== HVCN1 Voltage-gated hydrogen channel 1 in Homo sapiens [Q96D96] ==

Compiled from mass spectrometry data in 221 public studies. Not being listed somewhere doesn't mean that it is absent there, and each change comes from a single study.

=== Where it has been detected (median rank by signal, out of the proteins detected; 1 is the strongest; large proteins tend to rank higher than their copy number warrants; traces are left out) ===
• B cells | rank 120 of 2900 (3 studies, 13 to 1600)
• intermediate monocytes | rank 330 of 4100 (1 study)
• tonsil | rank 520 of 5000 (1 study)
• naive B cells | rank 480 of 3300 (2 studies, 110 to 840)
• 2-cell embryo | rank 750 of 6100 (1 study)
• bronchoalveolar lavage fluid | rank 670 of 4600 (1 study)
• germinal vesicle oocytes | rank 800 of 6000 (1 study)
• blood neutrophils | rank 650 of 3500 (10 studies, middle half 480 to 940)
• neutrophils | rank 670 of 3100 (4 studies, 490 to 1300)
• sperm | rank 720 of 3300 (8 studies, middle half 460 to 1100)
• monocyte-derived macrophages | rank 740 of 3400 (9 studies, middle half 640 to 1500)
• monocytes (Homo sapiens with Zika virus) | rank 700 of 2800 (1 study)
• chronic lymphocytic leukemia cells | rank 930 of 3800 (3 studies, 350 to 1200)
• peripheral blood mononuclear cells | rank 1100 of 5500 (4 studies, 420 to 4000)
• CD4+ T cells | rank 1400 of 7700 (2 studies, 640 to 2100)
• macrophages | rank 950 of 3600 (2 studies, 360 to 1500)
• monocytes | rank 900 of 2900 (4 studies, 210 to 1400)
• MV4-11 cells | rank 1300 of 6300 (6 studies, 830 to 2900)
• HMy2.C1R cells | rank 1500 of 7700 (1 study)
• sputum | rank 940 of 2600 (1 study)
• H460 cells | rank 1000 of 3000 (1 study)
• skin tumor | rank 1600 of 6500 (1 study)
• head and neck squamous cell carcinoma tumor | rank 1900 of 9200 (1 study)
• monocyte-derived mature dendritic cells (Homo sapiens with Human alphaherpesvirus 2) | rank 1300 of 3900 (1 study)
• microglia | rank 1800 of 7200 (1 study)
• lung | rank 1600 of 5800 (3 studies, 1300 to 4100)
• MOLM-13 cells | rank 1800 of 7600 (2 studies, 1800 to 1900)
• LP-1 cells | rank 1900 of 8100 (1 study)
• gastric tumor tissue immune cells | rank 860 of 1600 (1 study)
• monocyte-derived mature dendritic cells (Homo sapiens with Human alphaherpesvirus 1) | rank 1300 of 3900 (1 study)
• oocytes | rank 960 of 1900 (1 study)
• iPSC-derived macrophages | rank 1700 of 5300 (3 studies, 720 to 5700)
• mature monocyte-derived dendritic cells (Homo sapiens with human herpesvirus 2) | rank 1400 of 3800 (1 study)
• monocyte-derived mature dendritic cells | rank 1400 of 3900 (1 study)
• CD8+ CAR-T cells | rank 1900 of 6400 (1 study)
• oral squamous cell carcinoma | rank 1600 of 4600 (1 study)
• mature monocyte-derived dendritic cells (Homo sapiens with human herpesvirus 1) | rank 1500 of 3800 (1 study)
• monocyte-derived dendritic cells | rank 1200 of 2100 (1 study)
• intervertebral disc (Homo sapiens with Mycobacterium tuberculosis) | rank 950 of 1400 (1 study)
• mature monocyte-derived dendritic cells | rank 1600 of 3800 (1 study)
• bone marrow | rank 1600 of 3800 (2 studies, 1200 to 2000)
• lymphoblastoid cells | rank 1600 of 3600 (2 studies, 1500 to 1600)
• circulating osteoprogenitor cells | rank 1400 of 2900 (1 study)
• iPSC-derived microglia | rank 2100 of 6500 (3 studies, 820 to 2100)
• NB4 cells | rank 1900 of 4900 (2 studies, 1100 to 2600)
• low-density neutrophils | rank 1500 of 3100 (1 study)
• 3D bone model | rank 1600 of 3300 (1 study)
• MUTZ-3 cells | rank 1800 of 4200 (1 study)
• peripheral blood AML blasts | rank 2100 of 5500 (1 study)
• OCI-AML3 cells | rank 1800 of 4300 (1 study)
• peripheral blood leukemia cells | rank 2100 of 5600 (3 studies, 2000 to 3200)
• brainstem | rank 1800 of 4000 (1 study)
• AMO-1 cells | rank 2100 of 5300 (1 study)
• thoracic aorta | rank 2400 of 6800 (1 study)
• SD-1 cells | rank 2200 of 5700 (1 study)
• lung tumor | rank 2300 of 5800 (2 studies, 1300 to 3200)
• CD4+ CAR-T cells | rank 2100 of 5100 (1 study)
• epithelium overlying fibroblastic foci | rank 1500 of 2500 (1 study)
• THP-1 macrophages | rank 2300 of 5600 (3 studies, 1900 to 3800)
• liver metastasis | rank 2700 of 7000 (1 study)
• C1R cells | rank 1500 of 2200 (1 study)
• AML cells | rank 2400 of 5800 (2 studies, 1400 to 3500)
• spleen | rank 1800 of 3200 (1 study)
• AML blasts | rank 2500 of 5800 (2 studies, 1700 to 3300)
• OCI-AML2 cells | rank 2400 of 5200 (2 studies, 1900 to 2900)
• Mono-Mac-6 cells | rank 2600 of 6000 (1 study)
• SKM-1 cells | rank 2700 of 6000 (1 study)
• ML-2 cells | rank 2600 of 5800 (1 study)
• LOUCY cells | rank 2100 of 3600 (1 study)
• adrenal gland | rank 2900 of 6900 (2 studies, 2700 to 3100)
• MM6 cells | rank 2700 of 5900 (1 study)
• medulloblastoma tumor | rank 3200 of 8300 (1 study)
• heart | rank 2300 of 4200 (1 study)
• THP-1 cells | rank 2800 of 6100 (8 studies, middle half 1900 to 3300)
• leukemic stem/progenitor cells | rank 3300 of 7800 (1 study)
• cerebellum | rank 2300 of 3700 (1 study)
• perirhinal cortex | rank 2600 of 4900 (1 study)
• T cells | rank 2700 of 5100 (3 studies, 1700 to 3100)
• melanoma | rank 3000 of 6100 (2 studies, 1800 to 4300)
• colorectal adenoma | rank 2800 of 5200 (2 studies, 2300 to 3300)
• kidney | rank 3100 of 6400 (1 study)
• skin | rank 2900 of 5400 (1 study)
• breast | rank 3400 of 7300 (1 study)
• JeKo-1 cells | rank 2900 of 5500 (1 study)
• glioblastoma | rank 3700 of 8300 (2 studies, 1600 to 5900)
• mobilized peripheral blood CD34+ cells | rank 3700 of 8300 (1 study)
• SEM cells | rank 3700 of 8100 (1 study)
• Kasumi-1 cells | rank 2800 of 4500 (1 study)
• KG-1 cells | rank 3300 of 6000 (1 study)
• LX-2 cells | rank 3700 of 7300 (2 studies, 3500 to 3800)
• Jurkat cells | rank 3700 of 7500 (8 studies, middle half 3100 to 4300)
• colon mucosa | rank 2800 of 4200 (1 study)
• MM1 cells | rank 3500 of 6400 (2 studies, 2400 to 4700)
• testis | rank 3400 of 5700 (1 study)
• metastatic pancreatic ductal adenocarcinoma tumor | rank 3700 of 7000 (1 study)
• RC-K8 cells | rank 3900 of 7800 (1 study)
• cerebral organoids | rank 3900 of 7800 (1 study)
• THP-1 macrophages (Homo sapiens with Vaccinia virus) | rank 3800 of 7200 (1 study)
• IMR-90 cells | rank 3900 of 7500 (1 study)
• pelvis | rank 3300 of 5400 (1 study)
• medulloblastoma | rank 4000 of 7700 (2 studies, 3200 to 4800)
• pleura | rank 3400 of 5500 (1 study)
• OPM-2 cells | rank 4100 of 8100 (1 study)
• iPSC-derived cardiomyocytes | rank 4300 of 8600 (2 studies, 3700 to 5000)
• pluripotent stem cells | rank 3500 of 5600 (1 study)
• bile duct | rank 3200 of 4600 (1 study)
• synovial membrane | rank 4000 of 7000 (1 study)
• TEX cells | rank 3900 of 6800 (1 study)
• RS4;11 cells | rank 3800 of 5800 (1 study)
• liver | rank 4200 of 7000 (3 studies, 4000 to 5200)
• bone marrow plasma cells | rank 4000 of 5900 (1 study)
• induced pluripotent stem cells | rank 4600 of 7800 (6 studies, 3200 to 5600)
• JJN-3 cells | rank 4800 of 8400 (1 study)
• trophectoderm-like cells | rank 4900 of 8600 (1 study)
• pancreatic tumor | rank 4700 of 7600 (1 study)
• lentoid bodies | rank 5100 of 8700 (1 study)
• CD34+ hematopoietic stem/progenitor cells | rank 4800 of 7000 (1 study)
• iPSC-derived cardiac cells | rank 4700 of 6800 (1 study)
• MFM223 and MDA-MB-231 cells | rank 4800 of 6900 (1 study)
• PC-3 cells | rank 5500 of 9000 (1 study)
• retinal pigment epithelium | rank 5000 of 7100 (1 study)
• MDA-MB-231 cells | rank 5700 of 9300 (2 studies, 5700 to 5800)
• KBM-7 cells | rank 5200 of 7500 (1 study)
• ovarian tumor | rank 5400 of 8100 (2 studies, 4800 to 6000)
• colorectal tumor | rank 6100 of 10000 (1 study)
• embryonic stem cells | rank 6100 of 9300 (2 studies)
• prefrontal cortex | rank 5900 of 8500 (1 study)

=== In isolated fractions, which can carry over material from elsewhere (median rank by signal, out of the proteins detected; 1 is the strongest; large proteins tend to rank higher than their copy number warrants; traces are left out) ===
• PLB-985 cells, extracellular vesicles | rank 260 of 1500 (1 study)
• PLB-985 cells, extracellular vesicles (Homo sapiens with Aspergillus fumigatus) | rank 270 of 1500 (1 study)
• P493-6 cells, membranes | rank 480 of 2700 (1 study)

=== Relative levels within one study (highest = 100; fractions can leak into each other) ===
• haematopoietic and lymphoid cancer cell lines 100, thyroid cancer cells 30, autonomic ganglia cancer cell lines 11, soft tissue cancer cell lines 5
• Kupffer cells 100
• NB4 cells 100, MOLM-13 cells 52, SD-1 cells 36, MM1 cells 33, down to ME-1 cells 3
• TMD5 cells 100, Kasumi-10 cells 97, MHH-CALL-2 cells 94, CCRF-SB cells 94, down to HPB-ALL cells 15
• CAL-33 cells 100, Jurkat cells 65, HEK293T cells 5
• Jurkat cells 100, K562 cells 7
• U266 cells extracellular vesicles 100
• fractions of neural stem cells: nucleus 100, whole 59, cytosol 46
• NOMO-1 cells 100, K562 cells 5, MOLM-16 cells 2
• fractions of MDA-MB-231 cells: large extracellular vesicles 100, motile vesicles 93, blebbisomes 62, small extracellular vesicles 42

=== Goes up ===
• riboflavin-deficient vs 1 µM riboflavin medium, 144 h, in human A375 melanoma cells: 2.3-fold (n=5)
• 24 h after induction vs uninduced, both DMSO vehicle, in chromatin fraction of human BLaER1 cells: 4.7-fold (n=3)
• chloroquine vs untreated, both DDI2 knockout, in human Hap1 cells: 1.7-fold (n=2)
• AOX expression in COX6B1 knockout vs COX6B1 knockout, in human HEK293 cells: 2.5-fold (n=3)
• chronic heat stress 39 °C for 4 days vs 37 °C, wild type, in human HEK293T cells: 1.9-fold (n=3)
• sodium butyrate (0.5 mM, 5 days) vs undifferentiated, in human HL-60 clone 15 cells: 2.1-fold (n=4)
• sodium butyrate plus IL-5 (5 days) vs undifferentiated, in human HL-60 clone 15 cells: 2.1-fold (n=4)
• ulcer edge vs paired non-involved tissue, in ileal biopsies from patients with Crohn's disease: 1.6-fold (n=8)
• DMAG-17 (3 days) vs untreated, in proliferative early-passage human IMR90 lung fibroblasts: 1.6-fold (n=3)
• iPSC 201B7 vs parental dermal fibroblasts, in human induced pluripotent stem cells 201B7 vs human dermal fibroblasts HDF1388 in culture: 3.6-fold (n=3)
• Crohn's disease vs healthy control, in intestinal biopsies (ileum or colon) from newly diagnosed, treatment-naive patients and healthy controls: 3.3-fold (n=67)
• day 13 of differentiation vs day 0 iPSCs, in human Ff-I01 iPSCs differentiated into hepatocyte-like cells in 2D culture: 2.1-fold (n=3)
• day 17 of differentiation vs day 0 iPSCs, in human Ff-I01 iPSCs differentiated into hepatocyte-like cells in 2D culture: 3-fold (n=2)
• palbociclib (7 days) vs DMSO, in serum-containing medium, in human MDA-MB-231 breast cancer cells: 1.4-fold (n=2)
• formalin-fixed paraffin-embedded vs fresh frozen preservation, in WHO grade I meningioma tumour tissue from patients: 1.7-fold (n=8)
• CAF-induced MDSC vs immature dendritic cells, in monocyte-derived myeloid cells from healthy human blood donors: 1.8-fold (n=3)
• EZH2 inhibitor vs DMSO, in human OCI-Ly18 diffuse large B cell lymphoma cells: 1.6-fold (n=4)
• DOT1L inhibitor plus EZH2 inhibitor vs DMSO, in human OCI-Ly18 diffuse large B cell lymphoma cells: 1.7-fold (n=4)
• periprosthetic joint infection vs non-infectious arthroplasty failure, in sonicate fluid from arthroplasty components removed at revision surgery from people: 1.8-fold (n=24)
• EZH2 inhibitor vs DMSO, in human SU-DHL-6 diffuse large B cell lymphoma cells: 2.2-fold (n=4)
• DOT1L inhibitor plus EZH2 inhibitor vs DMSO, in human SU-DHL-6 diffuse large B cell lymphoma cells: 2.9-fold (n=4)
• chronic vs acute stimulation at day 6, in in vitro stimulated primary human T cells: 2.2-fold (n=3)
• chronic vs acute stimulation at day 8, in in vitro stimulated primary human T cells: 1.8-fold (n=3)
• MVA infection (12 h) vs mock-infected (12 h), in PMA-differentiated human THP-1 macrophages: 1.4-fold (n=2)
• M2-like polarization (IL-4 + IL-13) vs M0 macrophages, in PMA-differentiated human THP-1 macrophages: 1.7-fold (n=3)
• U266 EVs vs MM.1s EVs, in extracellular vesicles from human U266 multiple myeloma cells vs extracellular vesicles from human MM.1s multiple myeloma cells: quantified only in U266 EVs (n=3)

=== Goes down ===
• osteogenic induction for 14 days vs growth medium (day 0), mock control cells, in human ASC/TERT1 adipose-derived mesenchymal stem cells carrying an empty vector: 1.7-fold (n=3)
• EBV infection (2 days) vs uninfected, in primary B cells isolated from human peripheral blood and cultured: 1.8-fold (n=3)
• EBV infection (4 days) vs uninfected, in primary B cells isolated from human peripheral blood and cultured: 2.8-fold (n=3)
• EBV infection (7 days) vs uninfected, in primary B cells isolated from human peripheral blood and cultured: 2.7-fold (n=3)
• EBV infection (14 days) vs uninfected, in primary B cells isolated from human peripheral blood and cultured: 2.6-fold (n=3)
• EBV infection (28 days) vs uninfected, in primary B cells isolated from human peripheral blood and cultured: 2.2-fold (n=3)
• doxycycline-induced EWSR1-FLI1 knockdown vs untreated, in human CHLA-10 Ewing sarcoma cells with doxycycline-inducible EWSR1-FLI1 shRNA: 2.1-fold (n=3)
• 12 h after BCR stimulation vs before stimulation, in primary chronic lymphocytic leukemia B cells from peripheral blood of patients, cultured ex vivo: 1.6-fold (n=6)
• 24 h after BCR stimulation vs before stimulation, in primary chronic lymphocytic leukemia B cells from peripheral blood of patients, cultured ex vivo: 1.7-fold (n=6)
• 48 h after BCR stimulation vs before stimulation, in primary chronic lymphocytic leukemia B cells from peripheral blood of patients, cultured ex vivo: 2-fold (n=6)
• 96 h after BCR stimulation vs before stimulation, in primary chronic lymphocytic leukemia B cells from peripheral blood of patients, cultured ex vivo: 2.5-fold (n=6)
• cortical organoids (IDMA medium) vs undifferentiated iPSCs, in 10-week cortical organoids differentiated from human induced pluripotent stem cells vs human induced pluripotent stem cells (UCLiOO017-A-1 line): quantified only in iPSC (n=3)
• rosiglitazone vs solvent control, in adipocytes differentiated in culture from stromal vascular fraction cells of human subcutaneous adipose tissue: 1.5-fold (n=7)
• replicative senescent vs proliferative, in NP-40-soluble fraction of human IMR90 lung fibroblasts: 2.5-fold (n=4)
• replicative senescent vs proliferative, both ATP-supplemented, in NP-40-soluble fraction of human IMR90 lung fibroblasts: 2.8-fold (n=4)
• replicative senescent vs proliferative, in total lysate of human IMR90 lung fibroblasts: 2.8-fold (n=4)
• Inflachromene (5 days) vs untreated, in proliferative early-passage human IMR90 lung fibroblasts: 2.5-fold (n=3)
• replicative senescence vs proliferative, in human IMR90 lung fibroblasts: 2.4-fold (n=4)
• replicative senescence vs proliferative, both treated with 8 uM Bortezomib for 4 h, in human IMR90 lung fibroblasts: 2.7-fold (n=4)
• Ngn2-induced neurons (18 days) vs hiPSCs, in human hiPSC-derived Ngn2-induced neurons vs human hiPSCs: 5.1-fold (n=2)
• day 7 of neuronal induction vs undifferentiated iPSCs, in human iPSC-derived cells carrying doxycycline-inducible NGN2, cultured feeder-free: 6-fold (n=3)
• day 14 of neuronal induction vs undifferentiated iPSCs, in human iPSC-derived cells carrying doxycycline-inducible NGN2, cultured feeder-free: 4.7-fold (n=3)
• day 17 of differentiation vs day 0, in human induced pluripotent stem cells differentiated into keratinocytes in culture: 5.8-fold (n=5)
• day 4 of differentiation vs day 0 iPSCs, in human Ff-I01 iPSCs differentiated into hepatocyte-like cells in 2D culture: 1.7-fold (n=2)
• basal-out suspension culture vs Matrigel culture, both in differentiation medium for 6 days, in human jejunal enteroids derived from adult stem cells: quantified only in Matrigel enteroids (n=4)
• apical-out suspension culture vs Matrigel culture, both in differentiation medium for 6 days, in human jejunal enteroids derived from adult stem cells: quantified only in Matrigel enteroids (n=4)
• WEHI-092 (10 µM, 24 h) vs DMSO, in human MDA-MB-231 breast cancer cells: 1.5-fold (n=4)
• M2c (M-CSF, then IL-10) vs M1 (GM-CSF, then LPS and IFN-γ), in primary human monocyte-derived macrophages differentiated in vitro from blood CD14+ monocytes: 2.9-fold (n=4)
• doxycycline-induced EWSR1-FLI1 knockdown vs untreated, in human POE Ewing sarcoma cells with doxycycline-inducible EWSR1-FLI1 shRNA: 2.3-fold (n=3)
• 12 h after enzymatic dissociation vs undissociated monolayer, in human induced pluripotent stem cell-derived retinal pigment epithelium monolayers: 1.5-fold (n=3)
• 48 h after enzymatic dissociation vs undissociated monolayer, in human induced pluripotent stem cell-derived retinal pigment epithelium monolayers: 2.1-fold (n=3)
• rosiglitazone vs DMSO (8 days), in in vitro differentiated human SGBS adipocytes: 1.9-fold (n=3)
• TBXT-inhibiting DARPin D4 vs control DARPin E3_5, both with non-targeting sgRNA, in human UM-Chor1 chordoma cells expressing Cas9: quantified only in control (n=3)

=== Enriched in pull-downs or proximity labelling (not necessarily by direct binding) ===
• N-terminally FLAG-HA-tagged FAM98B pull-down vs parental cells without construct, in anti-FLAG pull-downs from human HEK Flp-In T-REx 293 cells: 3-fold (n=3)

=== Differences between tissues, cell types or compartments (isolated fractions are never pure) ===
• density fraction 4 (endo-lysosomal-enriched EVs) vs fraction 1 (plasma membrane-enriched EVs), in extracellular vesicles isolated by density gradient from postmortem brain tissue of individuals with Alzheimer's disease: 2.6-fold higher (n=8)
• membrane/organelle fraction vs cytosol, resting cells, in Homo sapiens CD4+ T cells: 2.3-fold higher (n=3)
• fibroblastic foci vs IPF alveoli, in laser-capture microdissected formalin-fixed lung tissue from humans: 2.1-fold lower (n=12)
• 100,000 g pellet vs 10,000 g pellet, in extracellular vesicles from conditioned medium of human Jurkat cells: 1.9-fold higher (n=3)
• MoVes vs small EVs, in extracellular vesicles from human MDA-MB-231 breast cancer cells: 2.2-fold higher (n=3)
• nucleus vs whole cell input, in human neural stem cells: 1.6-fold higher (n=4)
• nucleus vs cytosol, in human neural stem cells: 2.2-fold higher (n=4)
• skull vs pelvis, in Homo sapiens: 1.5-fold lower (n=15)
• whole adipose tissue vs stromal vascular fraction, in Homo sapiens: 1.7-fold lower (n=7)

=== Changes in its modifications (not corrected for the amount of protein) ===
• S63 phosphorylation (Q96D96): 30 min anti-IgM stimulation vs unstimulated, both with DMSO solvent, in human BL-2 Burkitt lymphoma cells: 1.3-fold higher (n=2)
• T60 phosphorylation (Q96D96): 30 min anti-IgM stimulation vs unstimulated, both with DMSO solvent, in human BL-2 Burkitt lymphoma cells: 1.5-fold higher (n=2)
• T60 phosphorylation (Q96D96): M2a (M-CSF, then IL-4 and IL-13) vs M1 (GM-CSF, then LPS and IFN-γ), in primary human monocyte-derived macrophages differentiated in vitro from blood CD14+ monocytes: 11-fold lower (n=4)
• Y35 tyrosine phosphorylation (Q96D96): CSK inhibitor (15 min) vs DMSO, in human HBL1 B-cell lymphoma cells: 3.2-fold higher (n=3)
• Y35 tyrosine phosphorylation (Q96D96): CSK inhibitor (120 min) vs DMSO, in human HBL1 B-cell lymphoma cells: 1.7-fold higher (n=3)
• Y35 phosphotyrosine (pY-IP enriched phosphorylation) (Q96D96): 100 nM midostaurin vs vehicle, in human MV4-11 leukemia cells: 3.9-fold lower (n=2)
• Y35 phosphotyrosine (pY-IP enriched phosphorylation) (Q96D96): 10000 nM midostaurin vs vehicle, in human MV4-11 leukemia cells: 4.5-fold lower (n=2)
• Y35 tyrosine phosphorylation (Q96D96): 3-IB-PP1 (15 min) vs DMSO, in human TMD8 B-cell lymphoma cells expressing analog-sensitive CSK-T266G: 4.7-fold higher (n=2)
• Y35 tyrosine phosphorylation (Q96D96): CSK inhibitor (15 min) vs DMSO, in human TMD8 B-cell lymphoma cells: 6-fold higher (n=3)
• Y42 tyrosine phosphorylation (Q96D96): CSK inhibitor (15 min) vs DMSO, in human HBL1 B-cell lymphoma cells: 1.7-fold higher (n=3)